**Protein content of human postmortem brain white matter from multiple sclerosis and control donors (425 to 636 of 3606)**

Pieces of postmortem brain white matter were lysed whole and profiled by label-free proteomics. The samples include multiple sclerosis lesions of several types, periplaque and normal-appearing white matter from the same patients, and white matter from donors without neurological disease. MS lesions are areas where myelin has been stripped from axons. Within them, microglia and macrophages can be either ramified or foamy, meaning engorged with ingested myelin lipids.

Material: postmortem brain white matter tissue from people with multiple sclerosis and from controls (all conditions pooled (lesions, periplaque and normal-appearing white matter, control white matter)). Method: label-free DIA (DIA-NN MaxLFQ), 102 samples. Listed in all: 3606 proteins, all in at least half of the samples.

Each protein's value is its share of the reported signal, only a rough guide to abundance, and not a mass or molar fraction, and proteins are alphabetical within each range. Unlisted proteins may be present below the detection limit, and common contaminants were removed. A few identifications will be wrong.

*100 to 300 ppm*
A2M (Alpha-2-macroglobulin); ACAA2 (3-ketoacyl-CoA thiolase, mitochondrial); ACLY (ATP-citrate synthase); ACP1 (Low molecular weight phosphotyrosine protein phosphatase); ACTR3 (Actin-related protein 3); ADSS2 (Adenylosuccinate synthetase isozyme 2); AHCY (Adenosylhomocysteinase); AHCYL1 (S-adenosylhomocysteine hydrolase-like protein 1); AK4 (Adenylate kinase 4, mitochondrial); AKR1C3 (Aldo-keto reductase family 1 member C3); AKR7A2 (Aflatoxin B1 aldehyde reductase member 2); ALDH1L1 (Cytosolic 10-formyltetrahydrofolate dehydrogenase); AP2A1 (AP-2 complex subunit alpha-1); AP2B1 (AP-2 complex subunit beta); AP2M1 (AP-2 complex subunit mu); APOD (Apolipoprotein D); ARL3 (ADP-ribosylation factor-like protein 3); ARPC1A (Actin-related protein 2/3 complex subunit 1A); ARPC1B (Actin-related protein 2/3 complex subunit 1B); ARPC2 (Actin-related protein 2/3 complex subunit 2); ARPC4 (Actin-related protein 2/3 complex subunit 4); ATIC (Bifunctional purine biosynthesis protein ATIC); ATP2B4 (Plasma membrane calcium-transporting ATPase 4); ATP5F1E/ATP5F1EP2 (ATP synthase F(1) complex subunit epsilon, mitochondrial); ATP5IF1 (ATPase inhibitor, mitochondrial); ATP5ME (ATP synthase F(0) complex subunit e, mitochondrial); ATP6V1E1 (V-type proton ATPase subunit E 1); ATP6V1G2 (V-type proton ATPase subunit G 2).
ATP6V1H (V-type proton ATPase subunit H); BAG3 (BAG family molecular chaperone regulator 3); BASP1 (Brain acid soluble protein 1); CADM2 (Cell adhesion molecule 2); CAND1 (Cullin-associated NEDD8-dissociated protein 1); CANX (Calnexin); CAPN1 (Calpain-1 catalytic subunit); CAPN2 (Calpain-2 catalytic subunit); CAPZA2 (F-actin-capping protein subunit alpha-2); CAT (Catalase); CCT2 (T-complex protein 1 subunit beta); CCT4 (T-complex protein 1 subunit delta); CD47 (Leukocyte surface antigen CD47); CKMT1A (Creatine kinase U-type, mitochondrial); CLIC1 (Chloride intracellular channel protein 1); CLU (Clusterin); CMPK1 (UMP-CMP kinase); CNN3 (Calponin-3); CNTNAP1 (Contactin-associated protein 1); COMT (Catechol O-methyltransferase); COX4I1 (Cytochrome c oxidase subunit 4 isoform 1, mitochondrial); CRYZ (Quinone oxidoreductase); CSTB (Cystatin-B); CTNNA2 (Catenin alpha-2); CTNNB1 (Catenin beta-1); CTSB (Cathepsin B); CUL5 (Cullin-5); CYB5R3 (NADH-cytochrome b5 reductase 3).
DARS1 (Aspartate--tRNA ligase, cytoplasmic); DCTN2 (Dynactin subunit 2); DDT (D-dopachrome decarboxylase); DDX39B (Spliceosome RNA helicase DDX39B); DECR1 (2,4-dienoyl-CoA reductase [(3E)-enoyl-CoA-producing], mitochondrial); DLST (Dihydrolipoyllysine-residue succinyltransferase component of 2-oxoglutarate dehydrogenase complex, mitochondrial); DNM3 (Dynamin-3); DNPH1 (5-hydroxymethyl-dUMP N-hydrolase); ECHS1 (Enoyl-CoA hydratase, mitochondrial); EEF1G (Elongation factor 1-gamma); EEF2 (Elongation factor 2); EIF5A (Eukaryotic translation initiation factor 5A-1); ENDOD1 (Endonuclease domain-containing 1 protein); EPHX1 (Epoxide hydrolase 1); ERMN (Ermin); ETFA (Electron transfer flavoprotein subunit alpha, mitochondrial); EZR (Ezrin); FABP3 (Fatty acid-binding protein, heart); FAHD1 (Oxaloacetate tautomerase FAHD1, mitochondrial); FASN (Fatty acid synthase); FDPS (Farnesyl pyrophosphate synthase); FHL1 (Four and a half LIM domains protein 1); FKBP1A (Peptidyl-prolyl cis-trans isomerase FKBP1A); FKBP4 (Peptidyl-prolyl cis-trans isomerase FKBP4); FLNA (Filamin-A); FLNC (Filamin-C); FN3K (Fructosamine-3-kinase); GDA (Guanine deaminase).
GET3 (ATPase GET3); GLIPR2 (Golgi-associated plant pathogenesis-related protein 1); GMFB (Glia maturation factor beta); GNG7 (Guanine nucleotide-binding protein G(I)/G(S)/G(O) subunit gamma-7); GNPDA1 (Glucosamine-6-phosphate deaminase 1); GPD1 (Glycerol-3-phosphate dehydrogenase [NAD(+)], cytoplasmic); GPM6B (Neuronal membrane glycoprotein M6-b); GPX4 (Phospholipid hydroperoxide glutathione peroxidase GPX4); GSS (Glutathione synthetase); GYG1 (Glycogenin-1); HADH (Hydroxyacyl-coenzyme A dehydrogenase, mitochondrial); HDHD2 (Haloacid dehalogenase-like hydrolase domain-containing protein 2); HGS (Hepatocyte growth factor-regulated tyrosine kinase substrate); HINT1 (Adenosine 5'-monophosphoramidase HINT1); HNMT (Histamine N-methyltransferase); HNRNPA2B1 (Heterogeneous nuclear ribonucleoproteins A2/B1); HNRNPD (Heterogeneous nuclear ribonucleoprotein D0); HNRNPM (Heterogeneous nuclear ribonucleoprotein M); HNRNPR (Heterogeneous nuclear ribonucleoprotein R); HNRNPU (Heterogeneous nuclear ribonucleoprotein U); HSD17B10 (3-hydroxyacyl-CoA dehydrogenase type-2); HSD17B12 (Very-long-chain 3-oxoacyl-CoA reductase); HSPA4 (Heat shock 70 kDa protein 4); HSPA6 (Heat shock 70 kDa protein 6); HSPB8 (Heat shock protein beta-8); IDH1 (Isocitrate dehydrogenase [NADP] cytoplasmic); KBTBD11 (Kelch repeat and BTB domain-containing protein 11); KIF5C (Kinesin heavy chain isoform 5C).
LGALS3 (Galectin-3); LGALS3BP (Galectin-3-binding protein); LHPP (Phospholysine phosphohistidine inorganic pyrophosphate phosphatase); LSAMP (Limbic system-associated membrane protein); LTA4H (Leukotriene A-4 hydrolase); LYNX1 (Ly-6/neurotoxin-like protein 1); MAP1LC3B2/MAP1LC3B (Microtubule-associated protein 1 light chain 3 beta 2); MAP6 (Microtubule-associated protein 6); MAPK3 (Mitogen-activated protein kinase 3); MAPRE3 (Microtubule-associated protein RP/EB family member 3); MAPT (Microtubule-associated protein tau); MAT2A (S-adenosylmethionine synthase isoform type-2); MT-ATP6 (ATP synthase F(0) complex subunit a); MT2A (Metallothionein-2); MYL12B/MYL12A (Myosin regulatory light chain 12B); NAP1L5 (Nucleosome assembly protein 1-like 5); NAPG (Gamma-soluble NSF attachment protein); NAXE (NAD(P)H-hydrate epimerase); NCDN (Neurochondrin); NDUFA8 (NADH dehydrogenase [ubiquinone] 1 alpha subcomplex subunit 8); NDUFS1 (NADH-ubiquinone oxidoreductase 75 kDa subunit, mitochondrial); NDUFS3 (NADH dehydrogenase [ubiquinone] iron-sulfur protein 3, mitochondrial); NDUFV2 (NADH dehydrogenase [ubiquinone] flavoprotein 2, mitochondrial); NIPSNAP2 (Protein NipSnap homolog 2); NRGN (Neurogranin); NUTF2 (Nuclear transport factor 2); OLA1 (Obg-like ATPase 1); OTUB1 (Ubiquitin thioesterase OTUB1).
OXCT1 (Succinyl-CoA:3-ketoacid coenzyme A transferase 1, mitochondrial); PACSIN1 (Protein kinase C and casein kinase substrate in neurons protein 1); PAFAH1B1 (Platelet-activating factor acetylhydrolase IB subunit beta); PAFAH1B2 (Platelet-activating factor acetylhydrolase IB subunit alpha2); PAICS (Bifunctional phosphoribosylaminoimidazole carboxylase/phosphoribosylaminoimidazole succinocarboxamide synthetase); PDHB (Pyruvate dehydrogenase E1 component subunit beta, mitochondrial); PDIA6 (Protein disulfide-isomerase A6); PDXP (Chronophin); PFKL (ATP-dependent 6-phosphofructokinase, liver type); PHB2 (Prohibitin-2); PHPT1 (14 kDa phosphohistidine phosphatase); PNPO (Pyridoxine-5'-phosphate oxidase); PPA1 (Inorganic pyrophosphatase); PPA2 (Inorganic pyrophosphatase 2, mitochondrial); PPP3CA (Protein phosphatase 3 catalytic subunit alpha); PRDX4 (Peroxiredoxin-4); PRKAR1A (cAMP-dependent protein kinase type I-alpha regulatory subunit); PSMA6 (Proteasome subunit alpha type-6); PTGR2 (Prostaglandin reductase 2); PYGM (Glycogen phosphorylase, muscle form); RAB14 (Ras-related protein Rab-14); RAB18 (Ras-related protein Rab-18); RAB2A (Ras-related protein Rab-2A); RAB33B (Ras-related protein Rab-33B); RAB35 (Ras-related protein Rab-35); RAB6B (Ras-related protein Rab-6B); RAP2A (Ras-related protein Rap-2a); RHOG (Rho-related GTP-binding protein RhoG).
RPL13 (Large ribosomal subunit protein eL13); RPL17 (Large ribosomal subunit protein uL22); RPL22 (Large ribosomal subunit protein eL22); RPSA (Small ribosomal subunit protein uS2); SAR1A (Small COPII coat GTPase SAR1A); SCCPDH (Saccharopine dehydrogenase-like oxidoreductase); SDHA (Succinate dehydrogenase [ubiquinone] flavoprotein subunit, mitochondrial); SDHB (Succinate dehydrogenase [ubiquinone] iron-sulfur subunit, mitochondrial); SEPTIN11 (Septin-11); SEPTIN4 (Septin-4); SEPTIN5 (Septin-5); SH3GL2 (Endophilin-A1); SIRPA (Tyrosine-protein phosphatase non-receptor type substrate 1); SLC25A6 (ADP/ATP translocase 3); SLC44A1 (Choline transporter-like protein 1); SNCA (Alpha-synuclein); SNCB (Beta-synuclein); SNTA1 (Alpha-1-syntrophin); SOD1 (Superoxide dismutase [Cu-Zn]); SPTBN2 (Spectrin beta chain, non-erythrocytic 2); SRSF7 (Serine/arginine-rich splicing factor 7); STX1B (Syntaxin-1B); SUMO2 (Small ubiquitin-related modifier 2); SYN1 (Synapsin-1); SYNM (Synemin); TBCA (Tubulin-specific chaperone A); TBCB (Tubulin-folding cofactor B); TJP2 (Tight junction protein 2).
TMT1A (Thiol S-methyltransferase TMT1A); TNC (Tenascin); TPP1 (Tripeptidyl-peptidase 1); TUBA8 (Tubulin alpha-8 chain); TXNDC17 (Thioredoxin domain-containing protein 17); UBE2D3 (Ubiquitin-conjugating enzyme E2 D3); UFM1 (Ubiquitin-fold modifier 1); UGP2 (UTP--glucose-1-phosphate uridylyltransferase); UQCRC1 (Cytochrome b-c1 complex subunit 1, mitochondrial); UQCRFS1 (Cytochrome b-c1 complex subunit Rieske, mitochondrial); USP5 (Ubiquitin carboxyl-terminal hydrolase 5); VAMP2 (Vesicle-associated membrane protein 2); VAPA (Vesicle-associated membrane protein-associated protein A); WARS1 (Tryptophan--tRNA ligase, cytoplasmic); XPO1 (Exportin-1); YWHAH (14-3-3 protein eta).